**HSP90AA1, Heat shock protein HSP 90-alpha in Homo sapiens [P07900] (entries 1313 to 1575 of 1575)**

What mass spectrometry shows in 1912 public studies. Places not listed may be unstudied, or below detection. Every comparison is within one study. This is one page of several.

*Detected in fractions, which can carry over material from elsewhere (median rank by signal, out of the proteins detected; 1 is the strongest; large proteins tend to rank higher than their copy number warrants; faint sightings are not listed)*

KOPN-8 cells, cell surface: no. 250 of 2100 (1 study)
MDA-MB-231 cells, cell surface: no. 110 of 450 (1 study)
blood plasma, depleted of abundant proteins: no. 250 of 2200 (7 studies, 160 to 630)
Huh7 cells, polysomes: no. 180 of 1100 (1 study)
stem cells from human exfoliated deciduous teeth, culture medium: no. 250 of 2100 (1 study)
UM-UC-3 cells, extracellular matrix: no. 140 of 650 (1 study)
prefrontal cortex, extracellular matrix: no. 100 of 350 (1 study)
blood plasma, extracellular vesicles: no. 170 of 930 (5 studies, 76 to 240)
prefrontal cortex, small extracellular vesicles: no. 130 of 510 (1 study)
blood, depleted of abundant proteins: no. 150 of 710 (1 study)
angular gyrus, sarkosyl-insoluble fraction: no. 490 of 7500 (1 study)
bone marrow mesenchymal stem cells, culture medium: no. 160 of 760 (2 studies, 66 to 250)
induced pluripotent stem cells, mitochondria-enriched membranes: no. 330 of 3300 (1 study)
retina, lysis buffer extract: no. 390 of 4400 (1 study)
HEK293T cells, polyG inclusions: no. 130 of 520 (1 study)
REH cells, cell surface: no. 280 of 2300 (1 study)
J82 cells, extracellular matrix: no. 120 of 430 (1 study)
neutrophils, neutrophil extracellular traps: no. 150 of 640 (1 study)
EBV B lymphoblastoid cells, cell surface: no. 310 of 2700 (1 study)
saliva, extracellular vesicles: no. 200 of 1100 (1 study)
skin, amyloid fibril extract: no. 260 of 1900 (1 study)
bone marrow mesenchymal stromal cells, culture medium: no. 270 of 1900 (1 study)
MHCC97L cells, culture medium: no. 200 of 1100 (1 study)
glioblastoma cells, mitochondria-associated membranes: no. 530 of 7500 (1 study)
U2OS cells, SDS-insoluble fraction: no. 200 of 1000 (1 study)
amniotic fluid, depleted of abundant proteins (Homo sapiens with Human cytomegalovirus): no. 190 of 960 (1 study)
HEK293T cells, mitochondria: no. 330 of 2800 (2 studies, 80 to 580)
OMM2.5 cells, extracellular vesicles: no. 250 of 1600 (1 study)
kidney tubulointerstitium, extracellular matrix-enriched fraction: no. 250 of 1500 (1 study)
MCF-12F cells, mitochondria: no. 300 of 2100 (1 study)
KBM-7 cells, chromatin: no. 370 of 3200 (1 study)
N/TERT keratinocytes, cell surface: no. 360 of 2800 (1 study)
liver, RIPA-insoluble fraction: no. 270 of 1600 (1 study)
hippocampus, extracellular vesicles: no. 200 of 870 (1 study)
MDA-MB-231 cells, membranes: no. 450 of 4300 (1 study)
prefrontal cortex, extracellular vesicles: no. 210 of 820 (1 study)
HEK293 cells, chromatin: no. 480 of 4500 (1 study)
blood serum, depleted of abundant proteins: no. 260 of 1200 (1 study)
T47D cells, mitochondria: no. 350 of 2100 (1 study)
urine, extracellular vesicles: no. 320 of 1700 (7 studies, 46 to 630)
caudate nucleus, extracellular vesicles: no. 230 of 840 (1 study)
SHEP21N cells, membranes: no. 450 of 3200 (1 study)
mesenchymal stromal cells, extracellular vesicles: no. 380 of 2200 (1 study)
NCI-H358 cells in decellularized lung scaffold, extracellular matrix extract (Homo sapiens with Rattus norvegicus): no. 450 of 3000 (1 study)
MDA-MB-231 cells, mitochondria: no. 380 of 2100 (1 study)
glomerulus, extracellular matrix-enriched fraction: no. 270 of 1100 (1 study)
Huh7 cells, nucleus: no. 580 of 4200 (1 study)
breast fibroblasts, extracellular vesicles: no. 310 of 1100 (1 study)
HAP1 cells, nucleus: no. 470 of 2400 (1 study)
Caco-2 cells, membranes: no. 510 of 2600 (1 study)
HEK293 cells, polysome fractions 11-20: no. 480 of 2300 (1 study)
K562 cells, mitochondria insoluble fraction: no. 540 of 2700 (1 study)
lung, insoluble fraction: no. 390 of 1400 (1 study)
RPE1 cells, chromatin: no. 720 of 4600 (1 study)
lung adenocarcinoma cell lines, membranes: no. 530 of 2200 (1 study)
foreskin fibroblasts, nucleus: no. 760 of 4500 (1 study)
pancreatic stellate cells, cell surface: no. 530 of 1800 (1 study)
U2OS cells, microtubule-enriched residue: no. 670 of 2800 (1 study)
PNT2 cells, membranes: no. 700 of 3000 (1 study)
SK-BR-3 cells, membranes: no. 640 of 2500 (1 study)
HEK293 cells, Sarkosyl-soluble fraction: no. 760 of 3300 (1 study)
iPSC-derived cardiac fibroblast matrix, decellularized extracellular matrix: no. 1100 of 5700 (1 study)
K562 cells, mitochondria: no. 810 of 3100 (1 study)

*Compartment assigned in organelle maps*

cytosol: U2OS cells, NCI-H2009 cells, HFFF2 cells, HEK293 cells, SGBS adipocytes, SGBS preadipocytes, THP-1 cells, HaCaT cells, CFBE41o- cells, A549 cells
cytoplasm: MRC-5 cells, fibroblasts, liver, HCT116 cells

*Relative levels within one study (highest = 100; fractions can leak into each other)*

HBMEC/ciB cells plasma membrane 100, HBMEC/ciB cells crude membranes 90, hCMEC/D3 cells plasma membrane 40, hCMEC/D3 cells crude membranes 38
LCC2 cells 100, MCF7 cells 78, SK-BR-3 cells 72, HCC1937 cells 69, down to HCC1569 cells 43
BV-173 cells cell surface 100, SUP-B15 cells cell surface 72, BEL-1 cells cell surface 71, SEM cells cell surface 61, down to EBV B lymphoblastoid cells cell surface 26
epidermis 100, stratum corneum 58, subcutis 48, dermis 16
RS4;11 cells 100, KG-1a cells 62, EOL-1 cells 60, NB4 cells 59, down to SKM-1 cells 36
SH-4 cells 100, A375 cells 48, SK-MEL-3 cells 45, G-361 cells 39, down to SK-MEL-1 cells 24
MDA-MB-231 cells extracellular vesicles 100, MDA-MB-453 cells extracellular vesicles 96, ZR-75 cells extracellular vesicles 41, MCF7 cells extracellular vesicles 23
KYSE-270 cells 100, COR-L24 cells 87, SU.86.86 cells 57, TT cells 48
MIA PaCa-2 cells 100, PL45 cells 73, AsPC-1 cells 52, Hs 766T cells 47
2102Ep cells 100, embryonic stem cells 92, foreskin fibroblasts 44
HCT116 cells 100, HEK293T cells 48, U2OS cells 48, RPE1 cells 47
HPAC cells 100, MIA PaCa-2 cells 100, Panc 10.05 cells 100, SW1990 cells 66, down to PANC-1 cells 54
PH5CM-LTb1 cells 100, PH5CH-LTm cells 95, Huh7 cells 92, SNU-182 cells 81, down to SNU-387 cells 49
NCI-H1437 cells culture medium 100, NCI-H1975 cells culture medium 89, NCI-H23 cells culture medium 44
PANC-1 cells 100, PANC-1 and stellate cell co-culture 88, pancreatic stellate cells 25
NIH:OVCAR-3 cells 100, CaOV3 cells 70, ES-2 cells 69, JHOC-5 cells 68, down to KURAMOCHI cells 34
bone marrow reticulocytes 100, reticulocytes 51, red blood cells 38
fractions of neural stem cells: cytosol 100, whole 85, nucleus 26
fractions of DiFi cells: extracellular vesicles 100, non-vesicular fraction 98, heavy extracellular vesicles 18
fractions of HEK293T cells: whole 100, microsomes 48, REEP5-positive ER membrane vesicles 24
fractions of aorta: anion exchange early peak 100, anion exchange late peak 88, whole extract 42
fractions of aorta: anion exchange late peak 100, heparin cation exchange peak 56, whole extract 48
fractions of MDA-MB-231 cells: large extracellular vesicles 100, motile vesicles 26, blebbisomes 24, small extracellular vesicles 16

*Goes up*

PeS-9 (4 µM, 48 h) vs DMSO vehicle — human 22Rv1 prostate cancer cells — 2× (n=3)
NS1 G184R vs NS1 G184 virus (dsRNA-binding mutant, F103/M106 background) — human A549 cells — 1.8× (n=6)
EBV infection (2 days) vs uninfected — primary B cells isolated from human peripheral blood and cultured — 1.9× (n=3)
EBV infection (4 days) vs uninfected — primary B cells isolated from human peripheral blood and cultured — 2× (n=3)
EBV infection (7 days) vs uninfected — primary B cells isolated from human peripheral blood and cultured — 1.7× (n=3)
EBV infection (14 days) vs uninfected — primary B cells isolated from human peripheral blood and cultured — 1.5× (n=3)
EBV infection (28 days) vs uninfected — primary B cells isolated from human peripheral blood and cultured — 1.6× (n=3)
activated platelet-rich plasma vs platelet-poor plasma — blood plasma fractions of elderly patients after depletion of abundant proteins — 6× (n=32)
bone marrow (immature) reticulocytes vs circulating reticulocytes — human bone marrow reticulocytes vs human circulating reticulocytes isolated from peripheral blood — 1.8× (n=4)
triple-negative breast tumor vs matched adjacent non-tumor tissue — surgically resected breast tissue from patients with triple-negative breast cancer — 1.7× (n=9)
SARS-CoV-2 infection (24 h) vs mock — human Calu-3 cells — 1.9× (n=3)
day 43 vs day 0 of differentiation — human cerebral organoids derived from stem cells — 1.4× (n=4)
day 70 vs day 0 of differentiation — human cerebral organoids derived from stem cells — 1.6× (n=4)
day 120 vs day 0 of differentiation — human cerebral organoids derived from stem cells — 1.7× (n=4)
subarachnoid hemorrhage vs control — cerebrospinal fluid from human patients — 1.9× (n=4)
17-AAG vs DMSO, in wild-type cells — human cultured cell line — 1.8× (n=3)
17-AAG vs DMSO, in CHIP knockout cells — human cultured cell line — 1.9× (n=3)
chronic heat stress 39 °C for 1 day vs 37 °C, Hsp90β knockout — human HEK293T cells — 1.7× (n=3)
chronic heat stress 39 °C for 4 days vs 37 °C, Hsp90β knockout — human HEK293T cells — 1.9× (n=3)
TSPAN3 overexpression vs CD63 overexpression — extracellular vesicles from human HEK-293T cells — 1.9× (n=3)
MG132 vs DMSO in complete medium — human HEK293T cells — 1.9× (n=4)
MG132 vs DMSO in cysteine-free medium — human HEK293T cells — 3.1× (n=4)
elesclomol with CuCl2 vs vehicle (DMSO) — human HT-1080 fibrosarcoma cells — 2.3× (n=3)
SARS-CoV infection (48 h) vs mock — human Huh7 hepatoma cells — 1.4× (n=3)
DMAG-17 (3 days) vs untreated — proliferative early-passage human IMR90 lung fibroblasts — 2.2× (n=3)
day 40 neurons vs undifferentiated iPSCs — human iPSC-derived NGN2-induced glial-free excitatory neurons (igNeurons) differentiated from iPSCs — 1.5× (n=3)
day 1 vs day 0 of doxycycline-induced NGN3 differentiation — human NGN3-inducible iPSC-derived neurons (NGN3m line) differentiated in culture — 1.6× (n=3)
ATP6V1E1 knockdown vs non-targeting control — lysosomes isolated by Lyso-IP from human K562 CRISPRi cells (total lysosomal extract) — 1.5× (n=3)
CL1-5 cell line vs CL1-0 cell line — membrane proteins from human lung adenocarcinoma cell lines — 2.1× (n=3)
CPYPP (10 µM, 24 h) vs untreated — human MDA-MB-435 cells — 2.8× (n=2)
3 nM carfilzomib (16 h) vs DMSO — human OPM2 multiple myeloma cells — 1.4× (n=3)
pancreatic ductal adenocarcinoma vs normal — formalin-fixed paraffin-embedded pancreas tissue from people — 1.6× (n=9)
enlarged cells vs contact-inhibited cells, both in palbociclib for 6 days — human RPE1 cells arrested in G1 with palbociclib — 1.4× (n=3)
7 days after wounding vs 1 day after wounding — full-thickness skin biopsies from leg wounds of healthy older adults — 1.4× (n=14)
U266 EVs vs MM.1s EVs — extracellular vesicles from human U266 multiple myeloma cells vs extracellular vesicles from human MM.1s multiple myeloma cells — 1.6× (n=3)
EL133 vs DMSO — human U2OS cells — 1.5× (n=4)
endometrial cancer vs symptomatic controls without cancer — voided urine of symptomatic post-menopausal women — 1.7× (n=49)
reconditioning with whole blood vs decellularized — tissue-engineered human veins — 4× (n=15)

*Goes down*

about 31-33 weeks vs about 26 weeks of gestation — albumin-depleted amniotic fluid from pregnant women — 1.4× (n=7)
osteogenic induction for 14 days vs growth medium (day 0), mock control cells — human ASC/TERT1 adipose-derived mesenchymal stem cells carrying an empty vector — 1.7× (n=3)
osteogenic induction for 14 days vs growth medium (day 0), control shRNA cells — human ASC/TERT1 adipose-derived mesenchymal stem cells carrying a control shRNA vector — 1.6× (n=3)
adipogenic differentiation (14 days) vs undifferentiated — human bone marrow-derived mesenchymal stromal cells expanded in culture — 1.9× (n=5)
STM METTL3 inhibitor vs DMSO — cultured human cells — 1.4× (n=4)
cerebral amyloid angiopathy vs non-demented controls (Braak 0-3) — frontal cortex tissue homogenates from human donors — 1.5× (n=5)
gefitinib-resistant HCC827/GR vs parental HCC827 — human HCC827 lung adenocarcinoma cells — 1.9× (n=3)
TGFB1 (10 ng/mL, 48 h) vs untreated — human HCCLM3 hepatocellular carcinoma cells — 1.5× (n=3)
day 12 of hepatogenic differentiation vs day 0 undifferentiated — human induced pluripotent stem cells undergoing hepatogenic differentiation — 1.9× (n=4)
day 12 of HC3X differentiation vs day 0 undifferentiated — human induced pluripotent stem cells undergoing hepatogenic differentiation — 1.9× (n=4)
day 20 of HC3X differentiation vs day 0 undifferentiated — human induced pluripotent stem cells undergoing hepatogenic differentiation — 2.3× (n=4)
induced hepatocytes vs iPSCs, both control — induced hepatocytes differentiated from human iPSCs in culture vs human induced pluripotent stem cells — 2× (n=5)
Ngn2-induced neurons (18 days) vs hiPSCs — human hiPSC-derived Ngn2-induced neurons vs human hiPSCs — 1.7× (n=2)
day 4 vs day 0 of neuronal differentiation — H9 human embryonic stem cells differentiating into induced neurons by NGN2 induction — 1.7× (n=2)
day 6 vs day 0 of neuronal differentiation — H9 human embryonic stem cells differentiating into induced neurons by NGN2 induction — 1.9× (n=2)
day 8 vs day 0 of neuronal differentiation — H9 human embryonic stem cells differentiating into induced neurons by NGN2 induction — 1.8× (n=2)
day 10 vs day 0 of neuronal differentiation — H9 human embryonic stem cells differentiating into induced neurons by NGN2 induction — 1.7× (n=2)
day 12 vs day 0 of neuronal differentiation — H9 human embryonic stem cells differentiating into induced neurons by NGN2 induction — 1.7× (n=2)
day 60 vs day 5 of maturation, cTnC D65A mutant — human iPSC-derived cardiomyocytes — 3.6× (n=3)
passage 0 vs day 17 of differentiation — human induced pluripotent stem cells differentiated into keratinocytes in culture — 1.6× (n=5)
day 5 vs day 3 of doxycycline-induced NGN3 differentiation — human NGN3-inducible iPSC-derived neurons (NGN3m line) differentiated in culture — 1.9× (n=3)
day 7 of differentiation vs day 0 iPSCs — human Ff-I01 iPSCs differentiated into hepatocyte-like cells in 2D culture — 1.9× (n=3)
day 9 of differentiation vs day 0 iPSCs — human Ff-I01 iPSCs differentiated into hepatocyte-like cells in 2D culture — 1.8× (n=3)
day 11 of differentiation vs day 0 iPSCs — human Ff-I01 iPSCs differentiated into hepatocyte-like cells in 2D culture — 2.3× (n=3)
day 13 of differentiation vs day 0 iPSCs — human Ff-I01 iPSCs differentiated into hepatocyte-like cells in 2D culture — 2.7× (n=3); this study has 2 more such comparisons
differentiation day 1 (24 h) vs proliferating myoblasts (day -1) — immortalized human KM155C25 skeletal muscle satellite cells — 1.3× (n=3)
differentiation day 2 (48 h) vs proliferating myoblasts (day -1) — immortalized human KM155C25 skeletal muscle satellite cells — 1.3× (n=3)
differentiation day 3 (72 h) vs proliferating myoblasts (day -1) — immortalized human KM155C25 skeletal muscle satellite cells — 1.8× (n=3)
differentiation day 4 (96 h) vs proliferating myoblasts (day -1) — immortalized human KM155C25 skeletal muscle satellite cells — 2× (n=3)
palbociclib (7 days) vs DMSO, in serum-containing medium — human MDA-MB-231 breast cancer cells — 1.7× (n=2)
palbociclib (7 days) vs DMSO, serum-free medium for the last 24 h — human MDA-MB-231 breast cancer cells — 1.3× (n=3)
formalin-fixed paraffin-embedded vs fresh frozen preservation — WHO grade I meningioma tumour tissue from patients — 1.7× (n=8)
blood frozen at -80 °C for 21 days vs fresh, ghosts — hemoglobin-depleted erythrocyte ghosts from human donor blood — 75× (n=3)
blood frozen at -80 °C for 21 days vs fresh, extruded vesicles — erythrocyte membrane vesicles extruded from ghosts of human donor erythrocytes — 160× (n=3)
day 3 vs day 0 of neuronal induction, 2D culture — human ReNcell neural stem cells differentiated into neurons — 1.5× (n=2)
day 8 vs day 0 of neuronal induction, 2D culture — human ReNcell neural stem cells differentiated into neurons — 1.3× (n=2)
day 18 vs day 0 of neuronal induction, 2D culture — human ReNcell neural stem cells differentiated into neurons — 1.4× (n=2)
6 months after non-surgical periodontal treatment vs before treatment — saliva of adults with stage III grade C periodontitis — 1.7× (n=10)
Sjögren's disease vs healthy controls — saliva of adult women — 2.8× (n=19)
differentiated vs undifferentiated, wild type — human SH-SY5Y neuroblastoma cells — 1.5× (n=3)
retinoic acid in 10% FBS for 6 days vs undifferentiated — human SH-SY5Y neuroblastoma cells — 1.6× (n=3)
differentiation for 10 days vs undifferentiated, wild type — human SH-SY5Y neuroblastoma cells — 1.7× (n=3)
oxaliplatin vs untreated, both with scramble siRNA — human SW620 colorectal cancer cells — 1.9× (n=3)
oxaliplatin vs untreated, both with OGT knockdown — human SW620 colorectal cancer cells — 1.7× (n=3)
Sertoli cell only syndrome vs obstructive azoospermia with normal spermatogenesis — formalin-fixed paraffin-embedded testis biopsies from men with azoospermia — 2.8× (n=9)
TNF plus cycloheximide (4 h) vs before treatment — culture supernatant of human THP-1 cells — 1.6× (n=4)
TBXT-inhibiting DARPin D4 vs control DARPin E3_5, both with non-targeting sgRNA — human UM-Chor1 chordoma cells expressing Cas9 — 1.8× (n=3)

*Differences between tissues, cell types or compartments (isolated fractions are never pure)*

embryonal carcinoma cells vs foreskin fibroblasts — Homo sapiens — 2.3× higher (n=3)
adipocyte-fraction EVs vs stromal vascular fraction EVs — Homo sapiens extracellular vesicles — 2.4× lower (n=11)
anion exchange late peak vs protein extract — guanidine-HCl extracts of thoracic aortic aneurysm tissue from patients — 2× higher (n=4)
anion exchange early peak vs protein extract — guanidine-HCl extracts of thoracic aortic aneurysm tissue from patients — 2.4× higher (n=3)
EV-rich SEC fraction vs bulk protein SEC fraction — Homo sapiens ascites — 3.7× higher (n=12)
P2 subpopulation vs unfractionated bulk sEVs — Homo sapiens cardiac progenitor cells extracellular vesicles — 1.5× lower (n=4)
nucleus vs cytosol, resting cells — Homo sapiens CD4+ T cells — 4× lower (n=3)
membrane/organelle fraction vs cytosol, resting cells — Homo sapiens CD4+ T cells — 2.5× lower (n=3)
isolated cerebral vessels vs bulk cortical tissue — cortical brain tissue of healthy adult humans — 4.1× lower (n=4)
extracellular vesicles vs input CSF — Homo sapiens cerebrospinal fluid — 12× higher (n=2, technical repeats)
nucleus vs cytoplasm in mock-infected cells — Homo sapiens cultured cells — 4.6× lower (n=4)
cultured fibroblasts vs cultured keratinocytes — Homo sapiens — 3.5× lower (n=5)
supermeres vs extracellular vesicle pellet, 2D culture — conditioned medium of human DiFi colorectal cancer cells — 2× higher (n=3)
embryonic stem cells vs foreskin fibroblasts — Homo sapiens — 1.9× higher (n=3)
FOXJ1-positive vs FOXJ1-negative epithelium — laser-microdissected epithelial cells from human fallopian tube lesions and high-grade serous carcinoma — 1.8× higher (n=25)
fibroblasts vs iPSCs — Homo sapiens — 1.3× lower (n=3)
nuclear vs cytoplasmic fraction, mock-infected — Homo sapiens foreskin fibroblasts — 5.3× lower (n=3)
tumor cell regions vs cancer-associated fibroblast regions — Homo sapiens — 1.8× higher (n=3)
HBMEC/ciB vs hCMEC/D3 plasma membrane — Homo sapiens plasma membrane — 2.5× higher (n=3)
nuclear fraction vs cytoplasmic fraction — Homo sapiens HEK293F cells — 3.8× lower (n=4)
microsomes vs cell lysate — human HEK293T cells expressing cleavable epitope-tagged REEP5 — 2.1× lower (n=3)
microsomes vs cell lysate — human HEK293T cells expressing cleavable epitope-tagged SEC61b — 2× lower (n=3)
KURAMOCHI vs NIHOVCAR3 cells — Homo sapiens — 3× lower (n=6)
KURAMOCHI vs CAOV3 cells — Homo sapiens — 2.1× lower (n=6)
MDA-MB-231 exosomes vs MCF7 exosomes — Homo sapiens extracellular vesicles — 4.2× higher (n=4)
MDA-MB-453 exosomes vs MCF7 exosomes — Homo sapiens extracellular vesicles — 4.3× higher (n=4)
extracellular vesicle fraction vs soluble factor fraction — serum-free conditioned medium of human MRC5 lung fibroblasts — 6.8× lower (n=5)
nucleus vs whole cell input — human neural stem cells — 3.1× lower (n=4)
nucleus vs cytosol — human neural stem cells — 3.8× lower (n=4)
hSYN1::dTomato+ neurons vs SOX2::EGFP+ progenitors at day 40 — Homo sapiens — 1.4× higher (n=3)
PC3 vs 22RV1 cells, both vehicle controls in full medium — Homo sapiens — 4× higher (n=2)
RKO cells vs iPSCs — Homo sapiens — 1.6× higher (n=3)
SCC-25 cells vs HSC-6 cells — Homo sapiens — 1.5× lower (n=3)
small extracellular vesicles vs cell lysate — human SW480 colorectal cancer cells — 1.8× lower (n=3)
small extracellular vesicles vs cell lysate — human SW620 colorectal cancer cells — 3.1× lower (n=3)
large extracellular vesicles vs cell lysate — human SW620 colorectal cancer cells — 1.9× lower (n=3)
purified myelin vs white matter homogenate — Homo sapiens white matter — 3.5× lower (n=2)

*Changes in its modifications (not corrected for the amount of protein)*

K245 acetylation (P07900): HDAC2 knockout with catalytically inactive HDAC2 vs wild type — human HAP1 cells — 1.6× lower (n=3)
K245 acetylation (P07900): HDAC3 knockout with catalytically inactive HDAC3 vs wild type — human HAP1 cells — 1.4× lower (n=3)
K431 acetylation (P07900): HDAC3 knockout with catalytically inactive HDAC3 vs wild type — human HAP1 cells — 1.4× lower (n=3)
K443 GlyGly(K) remnant of ubiquitin and ISG15 conjugation (P07900): ISG15 knockdown vs control — lipid droplets isolated from oleic acid-treated, Mycobacterium tuberculosis-infected human THP-1 macrophages — 2.6× lower (n=3)
K446 acetylation (P07900): HDAC3 knockout with catalytically inactive HDAC3 vs wild type — human HAP1 cells — 1.5× lower (n=3)
K631 acetylation (P07900): HDAC3 knockout with catalytically inactive HDAC3 vs wild type — human HAP1 cells — 1.4× lower (n=3)
S231 phosphorylation (P07900): hypoxia and glucose deprivation vs normoxia and glucose-replete — human 5637 bladder cancer cells — 3.1× lower (n=3)
S231 phosphorylation (P07900): osimertinib-resistant AZR3 vs sensitive parental, both treated with 50 nM osimertinib for 1 h — human H1975 lung adenocarcinoma cells — 1.6× lower (n=3)
S231 phosphorylation (P07900): calcium ionophore-derived EVs (30 min) vs PBS — human HMEC-1 microvascular endothelial cells — 1.6× higher (n=3)
S231 phosphorylation (P07900): activation for 6 h vs unstimulated — human Jurkat T cells — 4.3× lower (n=3)
S231 phosphorylation (P07900): okadaic acid vs untreated — human retinal pigment epithelial cells — 1.5× lower (n=3)
S231 phosphorylation (P07900): 2 µM rosiglitazone vs solvent control — differentiated human SGBS adipocytes at day 12 — 5.7× higher (n=4)
S252 phosphorylation (P07900): 2 µM rosiglitazone vs solvent control — differentiated human SGBS adipocytes at day 12 — 5.6× higher (n=4)
S252 phosphorylation (P07900): differentiated adipocytes (solvent) vs preadipocytes — differentiated human SGBS adipocytes at day 12 vs human SGBS preadipocytes — 5.1× lower (n=4)
S252 phosphorylation (P07900): SCF (8 min) vs untreated — human skin-derived mast cells cultured from skin — quantified only in SCF 8 min (n=3)
S252 phosphorylation (P07900): SCF (8 min) vs untreated — human skin-derived mast cells cultured from foreskin tissue — quantified only in SCF 8 min (n=3)
S263 phosphorylation (P07900): CRP-XL (10 µg/ml, 5 min) vs resting — washed blood platelets from healthy adult volunteers — 1.4× lower (n=5)
S263 phosphorylation (P07900): mavacamten vs DMSO control — human cardiac organoids derived from pluripotent stem cells in culture — 14× higher (n=4)
S263 phosphorylation (P07900): orthochromatic stage vs polychromatophilic stage — FACS-sorted erythroid cells from in vitro differentiation of human CD34+ hematopoietic stem and progenitor cells — 16× lower (n=4)
S263 phosphorylation (P07900): osimertinib-resistant AZR3 vs sensitive parental, both DMSO-treated — human H1975 lung adenocarcinoma cells — 1.6× lower (n=3)
S263 phosphorylation (P07900): osimertinib-resistant AZR3 vs sensitive parental, both treated with 50 nM osimertinib for 1 h — human H1975 lung adenocarcinoma cells — 1.6× lower (n=3)
S263 phosphorylation (P07900): calcium ionophore-derived EVs (30 min) vs PBS — human HMEC-1 microvascular endothelial cells — 2.4× higher (n=3)
S263 phosphorylation (P07900): activation for 6 h vs unstimulated — human Jurkat T cells — 1.8× lower (n=3)
S263 phosphorylation (P07900): cisplatin for 24 h vs untreated, V5 control cells — human OVCAR5 ovarian cancer cells — 2× higher (n=4)
S263 phosphorylation (P07900): pancreatic tumor vs non-tumor tissue — human pancreatic tissue — 4× higher (n=15)
S263 phosphorylation (P07900): okadaic acid vs untreated — human retinal pigment epithelial cells — 1.5× lower (n=3)
S263 phosphorylation (P07900): DYRK1B-SFB overexpression (doxycycline, 36 h) vs DYRK1B control line — human RPE1 epithelial cells — 1.3× lower (n=2)
S263 phosphorylation (P07900): 2 µM rosiglitazone vs solvent control — differentiated human SGBS adipocytes at day 12 — 5.9× higher (n=4)
S263 phosphorylation (P07900): differentiated adipocytes (solvent) vs preadipocytes — differentiated human SGBS adipocytes at day 12 vs human SGBS preadipocytes — 5.5× lower (n=4)
S263 phosphorylation (P07900): PIK3R2 siRNA vs nonspecific siRNA — human SKOV3 ovarian cancer cells — 1.9× higher (n=3)
S263 phosphorylation (P07900): MRTX1257 (72 h) vs DMSO — human SW837 colorectal cancer cells — 1.7× lower (n=4)
S263 phosphorylation (P07900): lipid-tethered Siglec-9 glycopolypeptide vs vehicle, both with LPS for 5 min — CMAS knockout THP-1 macrophages stimulated with LPS — 1.3× higher (n=3)
S453 phosphorylation (P07900): USP7 inhibitor (4 h) vs untreated — human retinal pigment epithelial cells — 1.3× lower (n=2)
S453 phosphorylation (P07900): okadaic acid vs untreated — human retinal pigment epithelial cells — 1.4× lower (n=3)
S476 phosphorylation (P07900): 10% serum (10 min) vs untreated — human cardiac myocytes (HCM) in culture — 2.1× lower (n=4)
S476 phosphorylation (P07900): 10% serum (10 min) vs untreated — human ML-1 cells — 2.2× lower (n=4)
S476 phosphorylation (P07900): vvDD-IL2 vaccinia virus infection vs mock — human PANC-1 pancreatic carcinoma cells — 1.6× lower (n=4)
S476 phosphorylation (P07900): 8 days vs 0 min of differentiation — human pluripotent stem cells differentiating into cerebral organoids — 1.4× higher (n=4)
S623 phosphorylation (P07900): 10% serum (10 min) vs untreated — human cardiac myocytes (HCM) in culture — 1.6× lower (n=4)
S623 phosphorylation (P07900): 10% serum (10 min) vs untreated — human HaCaT cells — 9.3× higher (n=4)
S726 phosphorylation (P07900): okadaic acid vs untreated — human retinal pigment epithelial cells — 6.6× higher (n=3)
T305 phosphorylation (P07900): DYRK1B-SFB overexpression (doxycycline, 36 h) vs DYRK1B control line — human RPE1 epithelial cells — 1.8× lower (n=2)
T713 phosphorylation (P07900): MRTX1257 (72 h) vs DMSO — human SW837 colorectal cancer cells — 1.5× lower (n=4)
Y492 tyrosine phosphorylation (P07900): CSK inhibitor (15 min) vs DMSO — human HBL1 B-cell lymphoma cells — 1.8× higher (n=3)
Y492 phosphotyrosine (P07900): pirtobrutinib vs DMSO in wild-type BTK cells — human TMD8 lymphoma cells expressing BTK — 2.6× higher (n=2)
Y604 tyrosine phosphorylation (P07900): CSK inhibitor (120 min) vs DMSO — human HBL1 B-cell lymphoma cells — 1.8× higher (n=3)
Y604 phosphotyrosine (P07900): pirtobrutinib vs DMSO in wild-type BTK cells — human TMD8 lymphoma cells expressing BTK — 1.9× lower (n=2)
Y604 phosphotyrosine (P07900): pirtobrutinib vs DMSO in BTK L528W cells — human TMD8 lymphoma cells expressing BTK — 2.2× lower (n=3)
Y604 tyrosine phosphorylation (P07900): CSK inhibitor (15 min) vs DMSO — human TMD8 B-cell lymphoma cells — 1.6× lower (n=3)
Y604 tyrosine phosphorylation (P07900): CSK inhibitor (120 min) vs DMSO — human TMD8 B-cell lymphoma cells — 2.6× lower (n=3)
Y627 phosphorylation (P07900): 30 min anti-IgM stimulation vs unstimulated, both with DMSO solvent — human BL-2 Burkitt lymphoma cells — 1.6× higher (n=2)
Y627 phosphotyrosine (P07900): pirtobrutinib vs DMSO in wild-type BTK cells — human TMD8 lymphoma cells expressing BTK — 1.5× higher (n=2)
Y627 phosphotyrosine (P07900): pirtobrutinib vs DMSO in BTK L528W cells — human TMD8 lymphoma cells expressing BTK — 1.3× higher (n=3)